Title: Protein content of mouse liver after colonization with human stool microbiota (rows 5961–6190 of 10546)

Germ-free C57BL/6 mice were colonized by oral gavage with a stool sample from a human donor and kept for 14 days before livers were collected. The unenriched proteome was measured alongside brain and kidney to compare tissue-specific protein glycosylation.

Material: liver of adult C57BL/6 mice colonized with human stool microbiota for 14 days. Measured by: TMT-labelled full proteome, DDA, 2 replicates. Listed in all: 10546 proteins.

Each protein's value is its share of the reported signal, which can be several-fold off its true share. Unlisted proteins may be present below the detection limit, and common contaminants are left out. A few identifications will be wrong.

Zinc finger protein 800 (Znf800) [Q0VEE6]: 8.7 ppm; Kazrin (Kazn) [Q69ZS8]: 8.7 ppm; Tyrosine-protein kinase JAK2 (Jak2) [Q62120]: 8.7 ppm; Perilipin-5 (Plin5) [Q8BVZ1]: 8.7 ppm; Protein GOLM2 (Golm2) [Q6P2L7]: 8.7 ppm; non-specific serine/threonine protein kinase (Trp53rka) [Q5U452]: 8.7 ppm; Dehydrodolichyl diphosphate synthase complex subunit Dhdds (Dhdds) [Q99KU1]: 8.7 ppm; Ninjurin-1 (Ninj1) [O70131]: 8.7 ppm; Gem (Nuclear organelle) associated protein 4 (Gemin4) [Q6P6L6]: 8.7 ppm; Secretory carrier-associated membrane protein 2 (Scamp2) [Q9ERN0]: 8.7 ppm; Telomeric repeat-binding factor 2 (Terf2) [O35144]: 8.6 ppm; G patch domain-containing protein 1 (Gpatch1) [Q9DBM1]: 8.6 ppm; Polypeptide N-acetylgalactosaminyltransferase 14 (Galnt14) [Q8BVG5]: 8.6 ppm; Microprocessor complex subunit DGCR8 (Dgcr8) [Q9EQM6]: 8.6 ppm; RNA polymerase II elongation factor ELL (Ell) [O08856]: 8.6 ppm; Interferon regulatory factor 2-binding protein 1 (Irf2bp1) [Q8R3Y8]: 8.6 ppm; COMM domain-containing protein 4 (Commd4) [Q9CQ02]: 8.6 ppm; E3 ubiquitin-protein ligase RNF5 (Rnf5) [O35445]: 8.6 ppm; Seizure 6-like protein 2 (Sez6l2) [Q4V9Z5]: 8.6 ppm; Actin-like protein 6B (Actl6b) [Q99MR0]: 8.6 ppm; MHC class II regulatory factor RFX1 (Rfx1) [P48377]: 8.6 ppm; tRNA (34-2'-O)-methyltransferase regulator WDR6 (Wdr6) [Q99ME2]: 8.6 ppm; Reticulophagy regulator 2 (Retreg2) [Q6NS82]: 8.6 ppm.
RNA-binding protein with serine-rich domain 1 (Rnps1) [Q99M28]: 8.6 ppm; Gamma-glutamyl hydrolase (Ggh) [Q9Z0L8]: 8.6 ppm; Transmembrane protein 131 (Tmem131) [O70472]: 8.6 ppm; Aldo-keto reductase family 1 member C18 (Akr1c18) [Q8K023]: 8.6 ppm; Ubiquitin carboxyl-terminal hydrolase MINDY-2 (Mindy2) [Q6PDI6]: 8.6 ppm; Cytoplasmic dynein 2 intermediate chain 1 (Dync2i1) [Q8C761]: 8.6 ppm; 2-(3-amino-3-carboxypropyl)histidine synthase subunit 2 (Dph2) [Q9CR25]: 8.6 ppm; Solute carrier family 66 member 2 (Slc66a2) [Q80XM9]: 8.6 ppm; Potassium voltage-gated channel subfamily KQT member 2 (Kcnq2) [Q9Z351]: 8.6 ppm; Kinase non-catalytic C-lobe domain-containing protein 1 (Kndc1) [Q0KK55]: 8.6 ppm; Integrator complex assembly factor WDR73 (Wdr73) [Q9CWR1]: 8.6 ppm; Caspase-9 (Casp9) [Q8C3Q9]: 8.6 ppm; Ferric-chelate reductase 1 (FRRS1) [Q8K385]: 8.5 ppm; Connector enhancer of kinase suppressor of ras 3 (Cnksr3) [Q8BMA3]: 8.5 ppm; SH2 domain-containing adapter protein B (Shb) [Q6PD21]: 8.5 ppm; tRNA-dihydrouridine(16/17) synthase [NAD(P)(+)]-like (Dus1l) [Q8C2P3]: 8.5 ppm; Thioredoxin-like protein 4B (Txnl4b) [Q8BUH1]: 8.5 ppm; H-2 class II histocompatibility antigen gamma chain (Cd74) [P04441]: 8.5 ppm; Signal-induced proliferation-associated protein 1 (Sipa1) [P46062]: 8.5 ppm; Dynein axonemal assembly factor 5 (Dnaaf5) [B9EJR8]: 8.5 ppm; Nitric oxide synthase-interacting protein (Nosip) [Q9D6T0]: 8.5 ppm; Sorting nexin-25 (Snx25) [Q3ZT31]: 8.5 ppm; Lactosylceramide alpha-2,3-sialyltransferase (St3gal5) [O88829]: 8.5 ppm.
TBC1 domain family member 12 (Tbc1d12) [Q6A039]: 8.5 ppm; VPS10 domain-containing receptor SorCS2 (Sorcs2) [Q9EPR5]: 8.5 ppm; WD repeat-containing protein 19 (Wdr19) [Q3UGF1]: 8.5 ppm; Serine/arginine-rich splicing factor 9 (Srsf9) [Q9D0B0]: 8.5 ppm; PRKR-interacting protein 1 (Prkrip1) [Q9CWV6]: 8.5 ppm; Hepcidin-2 (Hamp2) [Q80T19]: 8.5 ppm; Suppressor of IKBKE 1 (Sike1) [Q9CPR7]: 8.5 ppm; Mediator of DNA damage checkpoint protein 1 (Mdc1) [Q5PSV9]: 8.5 ppm; TRAF-type zinc finger domain-containing protein 1 (Trafd1) [Q3UDK1]: 8.5 ppm; Bromodomain-containing protein 7 (Brd7) [O88665]: 8.5 ppm; Ashwin (Q922M7): 8.5 ppm; Peptidyl-prolyl cis-trans isomerase-like 3 (Ppil3) [Q9D6L8]: 8.5 ppm; CREB-regulated transcription coactivator 1 (Crtc1) [Q68ED7]: 8.5 ppm; Hepatocyte nuclear factor 1-alpha (Hnf1a) [P22361]: 8.5 ppm; Ankyrin repeat domain-containing protein SOWAHC (Sowahc) [Q8C0J6]: 8.5 ppm; Regulator of G-protein signaling 14 (Rgs14) [P97492]: 8.5 ppm; Immunoglobulin heavy variable 4-1 (Ighv4-1) [A0A075B5R5]: 8.5 ppm; Rhophilin-2 (Rhpn2) [Q8BWR8]: 8.5 ppm; Midkine (Mdk) [P12025]: 8.5 ppm; Biogenesis of lysosome-related organelles complex 1 subunit 1 (Bloc1s1) [O55102]: 8.4 ppm; Ankyrin repeat domain-containing protein 27 (Ankrd27) [Q3UMR0]: 8.4 ppm; ER membrane protein complex subunit 6 (Emc6) [Q9CQW0]: 8.4 ppm; Set1/Ash2 histone methyltransferase complex subunit ASH2 (Ash2l) [Q91X20]: 8.4 ppm.
Plexin domain-containing protein 1 (Plxdc1) [Q91ZV7]: 8.4 ppm; STING ER exit protein (Steep1) [Q8VDP2]: 8.4 ppm; Tetratricopeptide repeat domain 13 (Ttc13) [A0A1L1SSC7]: 8.4 ppm; Kinesin-like protein KIFC3 (Kifc3) [O35231]: 8.4 ppm; Hemoglobin subunit epsilon-Y2 (Hbb-y) [P02104]: 8.4 ppm; Janus kinase and microtubule-interacting protein 1 (Jakmip1) [Q8BVL9]: 8.4 ppm; Protein wntless homolog (Wls) [Q6DID7]: 8.4 ppm; General transcription and DNA repair factor IIH helicase/translocase subunit XPB (Ercc3) [P49135]: 8.4 ppm; RRP15-like protein (Rrp15) [Q9CYX7]: 8.4 ppm; Ras and Rab interactor 1 (Rin1) [Q921Q7]: 8.4 ppm; Steroid 17-alpha-hydroxylase/17,20 lyase (Cyp17a1) [P27786]: 8.4 ppm; Flap endonuclease 1 (Fen1) [P39749]: 8.4 ppm; Mitotic spindle assembly checkpoint protein MAD2A (Mad2l1) [Q9Z1B5]: 8.4 ppm; Proton myo-inositol cotransporter (Slc2a13) [Q3UHK1]: 8.4 ppm; SID1 transmembrane family member 2 (Sidt2) [Q8CIF6]: 8.4 ppm; Transforming growth factor beta-1-induced transcript 1 protein (Tgfb1i1) [Q62219]: 8.4 ppm; Large ribosomal subunit protein uL4m (Mrpl4) [Q9DCU6]: 8.4 ppm; Tetranectin (Clec3b) [P43025]: 8.4 ppm; Probable JmjC domain-containing histone demethylation protein 2C (Jmjd1c) [Q69ZK6]: 8.4 ppm; Collagen alpha-1(IV) chain (Col4a1) [P02463]: 8.4 ppm; Ubiquitin-associated and SH3 domain-containing protein B (Ubash3b) [Q8BGG7]: 8.4 ppm; Potassium voltage-gated channel subfamily B member 1 (Kcnb1) [Q03717]: 8.4 ppm; Zinc finger protein 771 (Znf771) [Q8BJ90]: 8.4 ppm.
Kinase suppressor of Ras 2 (Ksr2) [Q3UVC0]: 8.4 ppm; Cyclin-dependent kinase 4 inhibitor C (Cdkn2c) [Q60772]: 8.4 ppm; Structural maintenance of chromosomes protein 5 (Smc5) [Q8CG46]: 8.4 ppm; Sentrin-specific protease 3 (Senp3) [Q9EP97]: 8.4 ppm; Transmembrane and coiled-coil domain protein 3 (Tmcc3) [Q8R310]: 8.4 ppm; Pseudouridylate synthase TRUB1 (Trub1) [Q8C0D0]: 8.4 ppm; Contactin-6 (Cntn6) [Q9JMB8]: 8.3 ppm; Ras-related protein M-Ras (Mras) [O08989]: 8.3 ppm; Charged multivesicular body protein 6 (Chmp6) [P0C0A3]: 8.3 ppm; Disintegrin and metalloproteinase domain-containing protein 11 (Adam11) [Q9R1V4]: 8.3 ppm; Rho guanine nucleotide exchange factor 10 (Arhgef10) [Q8C033]: 8.3 ppm; Titin (Ttn) [A2ASS6]: 8.3 ppm; 6-phosphofructo-2-kinase/fructose-2, 6-biphosphatase 3 splice variant 2 (Pfkfb3) [A7UAK5]: 8.3 ppm; Cytosolic Fe-S cluster assembly factor NUBP1 (Nubp1) [Q9R060]: 8.3 ppm; Alpha-catulin (Ctnnal1) [O88327]: 8.3 ppm; RNA exonuclease 4 (Rexo4) [Q6PAQ4]: 8.3 ppm; ELMO domain-containing protein 1 (Elmod1) [Q3V1U8]: 8.3 ppm; RNA-binding protein 42 (Rbm42) [Q91V81]: 8.3 ppm; F-box-like/WD repeat-containing protein TBL1X (Tbl1x) [Q9QXE7]: 8.3 ppm; Peregrin (Brpf1) [B2RRD7]: 8.3 ppm; Taperin (Tprn) [A2AI08]: 8.3 ppm; Ribosomal RNA processing protein 1 homolog B (Rrp1b) [Q91YK2]: 8.2 ppm; WAS/WASL-interacting protein family member 1 (Wipf1) [Q8K1I7]: 8.2 ppm.
ATP synthase subunit s, mitochondrial (Dmac2l) [Q9CRA7]: 8.2 ppm; Serine/threonine-protein kinase RIO1 (Riok1) [Q922Q2]: 8.2 ppm; RIKEN cDNA 2200002D01 gene (2200002D01Rik) [Q9D809]: 8.2 ppm; NF-kappa-B inhibitor-interacting Ras-like protein 1 (Nkiras1) [Q8CEC5]: 8.2 ppm; Splicing regulatory glutamine/lysine-rich protein 1 (Srek1) [Q8BZX4]: 8.2 ppm; Histone-lysine N-methyltransferase SETD7 (Setd7) [Q8VHL1]: 8.2 ppm; Phospholipase D2 (Pld2) [P97813]: 8.2 ppm; Rab11 family-interacting protein 4 (Rab11fip4) [Q8BQP8]: 8.2 ppm; Dedicator of cytokinesis protein 2 (Dock2) [Q8C3J5]: 8.2 ppm; Chaperone Ric-8B (Ric8b) [Q80XE1]: 8.2 ppm; KH homology domain-containing protein 4 (Khdc4) [Q3TCX3]: 8.2 ppm; Regulation of nuclear pre-mRNA domain-containing protein 1A (Rprd1a) [Q8VDS4]: 8.2 ppm; DnaJ homolog subfamily C member 28 (Dnajc28) [Q8VCE1]: 8.2 ppm; Kelch domain-containing protein 7A (Klhdc7a) [A2APT9]: 8.2 ppm; Retinoblastoma-like protein 2 (Rbl2) [Q64700]: 8.2 ppm; Mediator of RNA polymerase II transcription subunit 12 (Med12) [A2AGH6]: 8.2 ppm; Fibroblast growth factor 12 (Fgf12) [P61329]: 8.2 ppm; GDP-D-glucose phosphorylase 1 (Gdpgp1) [Q3TLS3]: 8.2 ppm; Glycogen synthase kinase-3 alpha (Gsk3a) [Q2NL51]: 8.2 ppm; Vasorin (Vasn) [Q9CZT5]: 8.2 ppm; SPATS2-like protein (Spats2l) [Q91WJ7]: 8.2 ppm; Dymeclin (Dym) [Q8CHY3]: 8.2 ppm; BAG family molecular chaperone regulator 2 (Bag2) [Q91YN9]: 8.2 ppm.
Non-lysosomal glucosylceramidase (Gba2) [Q69ZF3]: 8.2 ppm; N6-Methyl-AMP deaminase (Mapda) [Q80SY6]: 8.2 ppm; BLOC-2 complex member HPS6 (Hps6) [Q8BLY7]: 8.1 ppm; Carboxypeptidase N catalytic chain (Cpn1) [Q9JJN5]: 8.1 ppm; Telomeric repeat-binding factor 2-interacting protein 1 (Terf2ip) [Q91VL8]: 8.1 ppm; Serine/threonine-protein kinase Nek4 (Nek4) [Q9Z1J2]: 8.1 ppm; Suppressor of tumorigenicity 7 protein (St7) [Q99M96]: 8.1 ppm; Bifunctional apoptosis regulator (Bfar) [Q8R079]: 8.1 ppm; cGMP-specific 3',5'-cyclic phosphodiesterase (Pde5a) [Q8CG03]: 8.1 ppm; Phosducin-like protein (Pdcl) [Q9DBX2]: 8.1 ppm; DNA repair endonuclease XPF (Ercc4) [Q9QZD4]: 8.1 ppm; DALR anticodon-binding domain-containing protein 3 (Dalrd3) [Q6PJN8]: 8.1 ppm; Heat shock 70 kDa protein 1-like (Hspa1l) [P16627]: 8.1 ppm; RNA 3'-terminal phosphate cyclase-like protein (Rcl1) [Q9JJT0]: 8.1 ppm; Cyclin-T2 (Ccnt2) [Q7TQK0]: 8.1 ppm; IgE-binding protein (Iap) [P03975]: 8.1 ppm; Cyclin-dependent kinase 16 (Cdk16) [Q04735]: 8.1 ppm; Diacylglycerol kinase gamma (Dgkg) [Q91WG7]: 8.1 ppm; Protein cereblon (Crbn) [Q8C7D2]: 8.1 ppm; PDZ domain-containing protein 11 (Pdzd11) [Q9CZG9]: 8.1 ppm; Receptor-type tyrosine-protein phosphatase mu (Ptprm) [P28828]: 8.1 ppm; Polyunsaturated fatty acid lipoxygenase ALOX12 (Alox12) [P39655]: 8.1 ppm; Snf2-related CREBBP activator protein (Srcap) [A0A087WQ44]: 8.1 ppm.
Nucleoside diphosphate-linked moiety X motif 6 (Nudt6) [Q8CH40]: 8.1 ppm; Two pore calcium channel protein 1 (Tpcn1) [Q9EQJ0]: 8.1 ppm; p53 and DNA damage-regulated protein 1 (Pdrg1) [P59048]: 8.1 ppm; Vacuolar fusion protein MON1 homolog B (Mon1b) [Q8BMQ8]: 8 ppm; Pleckstrin homology domain-containing, family G (with RhoGef domain) member 1 (Plekhg1) [A0A5F8MPP0]: 8 ppm; Metal transporter CNNM1 (Cnnm1) [Q0GA42]: 8 ppm; Alpha-ketoglutarate-dependent dioxygenase alkB homolog 7, mitochondrial (Alkbh7) [Q9D6Z0]: 8 ppm; Tau-tubulin kinase 1 (Ttbk1) [Q6PCN3]: 8 ppm; Integrator complex subunit 11 (Ints11) [Q9CWS4]: 8 ppm; Dynein light chain 1, cytoplasmic (Dynll1) [P63168]: 8 ppm; Guanine nucleotide-binding protein G(I)/G(S)/G(O) subunit gamma-11 (Gng11) [P61953]: 8 ppm; RNA-binding protein PNO1 (Pno1) [Q9CPS7]: 8 ppm; URB2 ribosome biogenesis 2 homolog (S. cerevisiae) (Urb2) [E9Q7L1]: 8 ppm; Ephrin-B1 (Efnb1) [P52795]: 8 ppm; Pumilio homolog 3 (Pum3) [Q8BKS9]: 8 ppm; AF4/FMR2 family member 4 (Aff4) [Q9ESC8]: 8 ppm; DNA replication licensing factor MCM4 (Mcm4) [P49717]: 8 ppm; Guanine nucleotide-binding protein-like 3-like protein (Gnl3l) [Q6PGG6]: 8 ppm; Lysosomal acid phosphatase (Acp2) [P24638]: 8 ppm; Metal-response element-binding transcription factor 2 (Mtf2) [Q02395]: 8 ppm; CUB and Sushi multiple domains 2 (Csmd2) [V9GX34]: 8 ppm; U6 snRNA-associated Sm-like protein LSm3 (Lsm3) [P62311]: 8 ppm; Leukocyte elastase inhibitor B (Serpinb1b) [Q8VHP7]: 8 ppm.
Phosphatidylinositol 3-kinase regulatory subunit beta (Pik3r2) [O08908]: 8 ppm; Sodium- and chloride-dependent taurine transporter (Slc6a6) [O35316]: 8 ppm; Retinoblastoma-associated protein (Rb1) [P13405]: 8 ppm; Bombesin receptor-activated protein C6orf89 homolog (Q99KU6): 8 ppm; Leucine rich adaptor protein 1-like (Lurap1l) [Q8K2P1]: 8 ppm; 5-phosphohydroxy-L-lysine phospho-lyase (Phykpl) [Q8R1K4]: 7.9 ppm; Up-regulator of cell proliferation (Urgcp) [Q5NCI0]: 7.9 ppm; Myelin protein P0 (Mpz) [P27573]: 7.9 ppm; Nuclear receptor subfamily 2 group F member 6 (Nr2f6) [P43136]: 7.9 ppm; Ribosome biogenesis protein SLX9 homolog (Slx9) [P58468]: 7.9 ppm; Polypeptide N-acetylgalactosaminyltransferase 4 (Galnt4) [O08832]: 7.9 ppm; Vacuolar protein sorting-associated protein 54 (Vps54) [Q5SPW0]: 7.9 ppm; Protein unc-119 homolog B (Unc119b) [Q8C4B4]: 7.9 ppm; Synaptotagmin-5 (Syt5) [Q9R0N5]: 7.9 ppm; Immunoglobulin superfamily member 11 (Igsf11) [P0C673]: 7.9 ppm; Metal transporter CNNM4 (Cnnm4) [Q69ZF7]: 7.9 ppm; Telomere-associated protein RIF1 (Rif1) [Q6PR54]: 7.9 ppm; Solute carrier family 15 member 4 (Slc15a4) [Q91W98]: 7.9 ppm; Pyridine nucleotide-disulfide oxidoreductase domain-containing protein 1 (Pyroxd1) [Q3TMV7]: 7.9 ppm; Mitochondrial import inner membrane translocase subunit Tim8 A (Timm8a1) [Q9WVA2]: 7.9 ppm; E3 ubiquitin-protein ligase RNF10 (Rnf10) [Q3UIW5]: 7.9 ppm; Coiled-coil domain-containing protein 50 (Ccdc50) [Q810U5]: 7.9 ppm; GRB2-associated-binding protein 1 (Gab1) [Q9QYY0]: 7.9 ppm.
Short-chain dehydrogenase/reductase family 42E member 1 (Sdr42e1) [Q9D665]: 7.9 ppm; E3 ubiquitin-protein ligase HACE1 (Hace1) [Q3U0D9]: 7.9 ppm; Calcitonin gene-related peptide type 1 receptor (Calcrl) [Q9R1W5]: 7.9 ppm; Acetylcholinesterase (Ache) [P21836]: 7.9 ppm; Vacuolar protein sorting-associated protein 26C (Vps26c) [O35075]: 7.9 ppm; Ankyrin repeat domain-containing protein 13D (Ankrd13d) [Q6PD24]: 7.9 ppm; Ankyrin repeat domain-containing protein 34B (Ankrd34b) [Q3UUF8]: 7.9 ppm; Cytoplasmic polyadenylation element-binding protein 3 (Cpeb3) [Q7TN99]: 7.9 ppm; TLC domain-containing protein 4 (Tlcd4) [Q8CGF5]: 7.9 ppm; Polypyrimidine tract-binding protein 2 (Ptbp2) [Q91Z31]: 7.9 ppm; Beta-1,4-glucuronyltransferase 1 (B4gat1) [Q8BWP8]: 7.9 ppm; FERM and PDZ domain-containing protein 4 (Frmpd4) [A2AFR3]: 7.9 ppm; N-acylethanolamine-hydrolyzing acid amidase (Naaa) [Q9D7V9]: 7.8 ppm; Ephrin type-A receptor 6 (Epha6) [Q62413]: 7.8 ppm; Receptor tyrosine-protein kinase erbB-3 (Erbb3) [Q61526]: 7.8 ppm; Small ubiquitin-related modifier 3 (Sumo3) [Q9Z172]: 7.8 ppm; High affinity cGMP-specific 3',5'-cyclic phosphodiesterase 9A (Pde9a) [O70628]: 7.8 ppm; Angiotensinogen (Agt) [P11859]: 7.8 ppm; Alpha-ketoglutarate-dependent dioxygenase alkB homolog 3 (Alkbh3) [Q8K1E6]: 7.8 ppm; Phosphatidylserine synthase 1 (Ptdss1) [Q99LH2]: 7.8 ppm; PR domain-containing 2, with ZNF domain (Prdm2) [A2A7B5]: 7.8 ppm; Lysosomal cholesterol signaling protein (Gpr155) [A2AWR3]: 7.8 ppm; Putative glutathione-specific gamma-glutamylcyclotransferase 2 (Chac2) [Q9CQG1]: 7.8 ppm.